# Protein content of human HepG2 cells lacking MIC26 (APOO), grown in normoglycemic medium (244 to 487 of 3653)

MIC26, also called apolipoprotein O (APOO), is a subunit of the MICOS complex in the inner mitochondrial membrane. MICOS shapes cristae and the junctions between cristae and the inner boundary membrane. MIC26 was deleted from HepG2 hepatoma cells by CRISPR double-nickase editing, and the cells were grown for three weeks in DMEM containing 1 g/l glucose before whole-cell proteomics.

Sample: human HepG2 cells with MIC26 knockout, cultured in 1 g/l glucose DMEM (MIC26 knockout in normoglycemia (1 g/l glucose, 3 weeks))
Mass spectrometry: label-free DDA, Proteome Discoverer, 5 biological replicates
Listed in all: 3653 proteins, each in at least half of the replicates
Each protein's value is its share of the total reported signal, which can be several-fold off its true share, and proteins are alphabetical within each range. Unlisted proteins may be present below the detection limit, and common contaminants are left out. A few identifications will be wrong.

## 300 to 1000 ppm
ABAT (4-aminobutyrate aminotransferase, mitochondrial)
ACADM (Medium-chain specific acyl-CoA dehydrogenase, mitochondrial)
ACIN1 (Apoptotic chromatin condensation inducer in the nucleus)
ACOT7 (Cytosolic acyl coenzyme A thioester hydrolase)
ACSL1 (Long-chain-fatty-acid--CoA ligase 1)
ACSL3 (Fatty acid CoA ligase Acsl3)
ACSL4 (Long-chain-fatty-acid--CoA ligase 4)
ACTC1 (Actin, alpha cardiac muscle 1)
ADH4 (All-trans-retinol dehydrogenase [NAD(+)] ADH4)
ADH5 (Alcohol dehydrogenase class-3)
AGMAT (Guanidino acid hydrolase, mitochondrial)
AIFM1 (Apoptosis-inducing factor 1, mitochondrial)
AK3 (GTP:AMP phosphotransferase AK3, mitochondrial)
ALDH1B1 (Aldehyde dehydrogenase X, mitochondrial)
ALDH6A1 (Methylmalonate-semialdehyde/malonate-semialdehyde dehydrogenase [acylating], mitochondrial)
ALDOC (Fructose-bisphosphate aldolase C)
ALYREF (THO complex subunit 4)
ANPEP (Aminopeptidase N)
APC2 (Adenomatous polyposis coli protein 2)
APMAP (Adipocyte plasma membrane-associated protein)
ARHGDIA (Rho GDP-dissociation inhibitor 1)
ASNS (Asparagine synthetase [glutamine-hydrolyzing])
ATAD3A (ATPase family AAA domain-containing protein 3A)
ATP2A2 (Sarcoplasmic/endoplasmic reticulum calcium ATPase 2)
ATP5PD (ATP synthase peripheral stalk subunit d, mitochondrial)
ATP5PO (ATP synthase peripheral stalk subunit OSCP, mitochondrial)
ATP6V1B2 (V-type proton ATPase subunit B, brain isoform)
BCLAF1 (Bcl-2-associated transcription factor 1)
BSG (Basigin)
CALU (Calumenin)
CAP1 (Adenylyl cyclase-associated protein 1)
CAPZA1 (F-actin-capping protein subunit alpha-1)
CD2BP2 (CD2 antigen cytoplasmic tail-binding protein 2)
CES2 (Cocaine esterase)
CNDP2 (Cytosolic non-specific dipeptidase)
CNP (2',3'-cyclic-nucleotide 3'-phosphodiesterase)
CNPY2 (Protein canopy homolog 2)
COPA (Coatomer subunit alpha)
COPG1 (Coatomer subunit gamma-1)
CORO1C (Coronin-1C)
COX4I1 (Cytochrome c oxidase subunit 4 isoform 1, mitochondrial)
COX5A (Cytochrome c oxidase subunit 5A, mitochondrial)
COX5B (Cytochrome c oxidase subunit 5B, mitochondrial)
CRYZ (Quinone oxidoreductase)
CSE1L (Exportin-2)
CSTF3 (Cleavage stimulation factor subunit 3)
CTNNB1 (Catenin beta-1)
CTTN (Src substrate cortactin)
CYB5A (Cytochrome b5)
CYCS (Cytochrome c)
DARS1 (Aspartate--tRNA ligase, cytoplasmic)
DDAH1 (N(G),N(G)-dimethylarginine dimethylaminohydrolase 1)
DDOST (Dolichyl-diphosphooligosaccharide--protein glycosyltransferase 48 kDa subunit)
DDT (D-dopachrome decarboxylase)
DDX27 (Probable ATP-dependent RNA helicase DDX27)
DDX3X (ATP-dependent RNA helicase DDX3X)
DDX5 (Probable ATP-dependent RNA helicase DDX5)
DHRS2 (Dehydrogenase/reductase SDR family member 2, mitochondrial)
DHX15 (ATP-dependent RNA helicase DHX15)
DLAT (Dihydrolipoyllysine-residue acetyltransferase component of pyruvate dehydrogenase complex, mitochondrial)
DLD (Dihydrolipoyl dehydrogenase, mitochondrial)
DNAJC3 (DnaJ homolog subfamily C member 3)
DPYSL2 (Dihydropyrimidinase-related protein 2)
ECH1 (Delta(3,5)-Delta(2,4)-dienoyl-CoA isomerase, mitochondrial)
ECHS1 (Enoyl-CoA hydratase, mitochondrial)
ECI2 (Enoyl-CoA delta isomerase 2)
EDC4 (Enhancer of mRNA-decapping protein 4)
EEA1 (Early endosome antigen 1)
EEF1B2 (Elongation factor 1-beta)
EFTUD2 (116 kDa U5 small nuclear ribonucleoprotein component)
EIF2S3 (Eukaryotic translation initiation factor 2 subunit 3)
EIF3C (Eukaryotic translation initiation factor 3 subunit C)
EIF4A3 (Eukaryotic initiation factor 4A-III)
EIF4B (Eukaryotic translation initiation factor 4B)
EIF5A (Eukaryotic translation initiation factor 5A-1)
EIF6 (Eukaryotic translation initiation factor 6)
ELAVL1 (ELAV-like protein 1)
EPHX1 (Epoxide hydrolase 1)
EWSR1 (RNA-binding protein EWS)
EZR (Ezrin)
FBL (rRNA 2'-O-methyltransferase fibrillarin)
FH (Fumarate hydratase, mitochondrial)
FKBP1A (Peptidyl-prolyl cis-trans isomerase FKBP1A)
FKBP3 (Peptidyl-prolyl cis-trans isomerase FKBP3)
FSCN1 (Fascin)
FTH1 (Ferritin heavy chain)
FUBP1 (Far upstream element-binding protein 1)
FUBP3 (Far upstream element-binding protein 3)
G6PD (Glucose-6-phosphate 1-dehydrogenase)
GCN1 (Stalled ribosome sensor GCN1)
GLS (Glutaminase kidney isoform, mitochondrial)
GPC3 (Glypican-3)
GPI (Glucose-6-phosphate isomerase)
GSPT1 (Eukaryotic peptide chain release factor GTP-binding subunit ERF3A)
GSR (Glutathione reductase, mitochondrial)
GSS (Glutathione synthetase)
GSTO1 (Glutathione S-transferase omega-1)
H1-4 (Histone H1.4)
HDGF (Hepatoma-derived growth factor)
HMGB1 (High mobility group protein B1)
HNRNPF (Heterogeneous nuclear ribonucleoprotein F)
HSPA4 (Heat shock 70 kDa protein 4)
IARS1 (Isoleucine--tRNA ligase, cytoplasmic)
IDH2 (Isocitrate dehydrogenase [NADP], mitochondrial)
IGF2R (Cation-independent mannose-6-phosphate receptor)
IGFBP1 (Insulin-like growth factor-binding protein 1)
IMPDH2 (Inosine-5'-monophosphate dehydrogenase 2)
IQGAP2 (Ras GTPase-activating-like protein IQGAP2)
KARS1 (Lysine--tRNA ligase)
KHDRBS1 (KH domain-containing, RNA-binding, signal transduction-associated protein 1)
KIF5B (Kinesin-1 heavy chain)
KPNB1 (Importin subunit beta-1)
LASP1 (LIM and SH3 domain protein 1)
LMAN1 (Protein ERGIC-53)
LMAN2 (Vesicular integral-membrane protein VIP36)
LMNB2 (Lamin-B2)
LRRC47 (Leucine-rich repeat-containing protein 47)
LRRC59 (Leucine-rich repeat-containing protein 59)
MACROH2A1 (Core histone macro-H2A.1)
MAP4 (Microtubule-associated protein 4)
MAT1A (S-adenosylmethionine synthase isoform type-1)
MCCC2 (Methylcrotonoyl-CoA carboxylase beta chain, mitochondrial)
MCM2 (DNA replication licensing factor MCM2)
MDH1 (Malate dehydrogenase, cytoplasmic)
MIF (Macrophage migration inhibitory factor)
MPST (3-mercaptopyruvate sulfurtransferase)
MTHFD1L (Monofunctional C1-tetrahydrofolate synthase, mitochondrial)
MTHFD2 (Bifunctional methylenetetrahydrofolate dehydrogenase/cyclohydrolase, mitochondrial)
MYG1 (MYG1 exonuclease)
MYL6 (Myosin light polypeptide 6)
NANS (N-acetylneuraminate-9-phosphate synthase)
NARS1 (Asparagine--tRNA ligase, cytoplasmic)
NDUFS1 (NADH-ubiquinone oxidoreductase 75 kDa subunit, mitochondrial)
NOP56 (Nucleolar protein 56)
NPEPPS (Puromycin-sensitive aminopeptidase)
NSFL1C (NSFL1 cofactor p47)
NUCB2 (Nucleobindin-2)
NUDC (Nuclear migration protein nudC)
PA2G4 (Proliferation-associated protein 2G4)
PABPC4 (Polyadenylate-binding protein 4)
PAH (Phenylalanine-4-hydroxylase)
PARP1 (Poly [ADP-ribose] polymerase 1)
PC (Pyruvate carboxylase, mitochondrial)
PCBP1 (Poly(rC)-binding protein 1)
PDHB (Pyruvate dehydrogenase E1 component subunit beta, mitochondrial)
PEG3 (Paternally-expressed gene 3 protein)
PHB2 (Prohibitin-2)
PLEC (Plectin)
PLIN3 (Perilipin-3)
POLR2A (DNA-directed RNA polymerase II subunit RPB1)
PPID (Peptidyl-prolyl cis-trans isomerase D)
PRDX4 (Peroxiredoxin-4)
PRDX5 (Peroxiredoxin-5, mitochondrial)
PRP4K (Serine/threonine-protein kinase PRP4 homolog)
PRPF6 (Pre-mRNA-processing factor 6)
PSMA1 (Proteasome subunit alpha type-1)
PSMA5 (Proteasome subunit alpha type-5)
PSMA7 (Proteasome subunit alpha type-7)
PSMC1 (26S proteasome regulatory subunit 4)
PSMC2 (26S proteasome regulatory subunit 7)
PTMA (Prothymosin alpha)
PYGB (Glycogen phosphorylase, brain form)
QARS1 (Glutamine--tRNA ligase)
QPRT (Nicotinate-nucleotide pyrophosphorylase [carboxylating])
RAB7A (Ras-related protein Rab-7a)
RACK1 (Small ribosomal subunit protein RACK1)
RANBP1 (Ran-specific GTPase-activating protein)
RBBP4 (Histone-binding protein RBBP4)
RBM14 (RNA-binding protein 14)
RDX (Radixin)
RPL10 (Large ribosomal subunit protein uL16)
RPL10A (Large ribosomal subunit protein uL1)
RPL13 (Large ribosomal subunit protein eL13)
RPL13A (Large ribosomal subunit protein uL13)
RPL15 (Large ribosomal subunit protein eL15)
RPL18 (Large ribosomal subunit protein eL18)
RPL21 (Large ribosomal subunit protein eL21)
RPL23A (Large ribosomal subunit protein uL23)
RPL27A (Large ribosomal subunit protein uL15)
RPL3 (Large ribosomal subunit protein uL3)
RPL5 (Large ribosomal subunit protein uL18)
RPL6 (Large ribosomal subunit protein eL6)
RPL7A (Large ribosomal subunit protein eL8)
RPL8 (Large ribosomal subunit protein uL2)
RPLP1 (Large ribosomal subunit protein P1)
RPLP2 (Large ribosomal subunit protein P2)
RPS11 (Small ribosomal subunit protein uS17)
RPS12 (Small ribosomal subunit protein eS12)
RPS14 (Small ribosomal subunit protein uS11)
RPS16 (Small ribosomal subunit protein uS9)
RPS18 (Small ribosomal subunit protein uS13)
RPS20 (Small ribosomal subunit protein uS10)
RPS25 (Small ribosomal subunit protein eS25)
RPS6KA3 (Ribosomal protein S6 kinase alpha-3)
RPS7 (Small ribosomal subunit protein eS7)
RPS8 (Small ribosomal subunit protein eS8)
RPS9 (Small ribosomal subunit protein uS4)
RTCB (RNA-splicing ligase RtcB homolog)
SAFB2 (Scaffold attachment factor B2)
SARNP (SAP domain-containing ribonucleoprotein)
SCP2 (Sterol carrier protein 2)
SF3A1 (Splicing factor 3A subunit 1)
SF3B1 (Splicing factor 3B subunit 1)
SF3B2 (Splicing factor 3B subunit 2)
SF3B3 (Splicing factor 3B subunit 3)
SFXN1 (Sideroflexin-1)
SLC25A1 (Tricarboxylate transport protein, mitochondrial)
SLC38A2 (Sodium-coupled neutral amino acid symporter 2)
SLIRP (SRA stem-loop-interacting RNA-binding protein, mitochondrial)
SNRNP200 (U5 small nuclear ribonucleoprotein 200 kDa helicase)
SNRNP70 (U1 small nuclear ribonucleoprotein 70 kDa)
SNRPD2 (Small nuclear ribonucleoprotein Sm D2)
SNTB1 (Beta-1-syntrophin)
SNX6 (Sorting nexin-6)
SOD1 (Superoxide dismutase [Cu-Zn])
SOD2 (Superoxide dismutase [Mn], mitochondrial)
SRM (Spermidine synthase)
SRRM2 (Serine/arginine repetitive matrix protein 2)
SRSF2 (Serine/arginine-rich splicing factor 2)
SRSF4 (Serine/arginine-rich splicing factor 4)
SRSF7 (Serine/arginine-rich splicing factor 7)
STOML2 (Stomatin-like protein 2, mitochondrial)
SUB1 (Activated RNA polymerase II transcriptional coactivator p15)
SUCLG2 (Succinate--CoA ligase [GDP-forming] subunit beta, mitochondrial)
SULT2A1 (Sulfotransferase 2A1)
TALDO1 (Transaldolase)
TARS1 (Threonine--tRNA ligase 1, cytoplasmic)
THRAP3 (Thyroid hormone receptor-associated protein 3)
TKFC (Triokinase/FMN cyclase)
TMED10 (Transmembrane emp24 domain-containing protein 10)
TPR (Nucleoprotein TPR)
TRAP1 (Heat shock protein 75 kDa, mitochondrial)
TRIM28 (Transcription intermediary factor 1-beta)
TST (Thiosulfate sulfurtransferase)
TUBB3 (Tubulin beta-3 chain)
TUBB4A (Tubulin beta-4A chain)
TXN (Thioredoxin)
UGGT1 (UDP-glucose:glycoprotein glucosyltransferase 1)
UGP2 (UTP--glucose-1-phosphate uridylyltransferase)
UQCRC1 (Cytochrome b-c1 complex subunit 1, mitochondrial)
UQCRC2 (Cytochrome b-c1 complex subunit 2, mitochondrial)
UTRN (Utrophin)
WDR1 (WD repeat-containing protein 1)
YBX1 (Y-box-binding protein 1)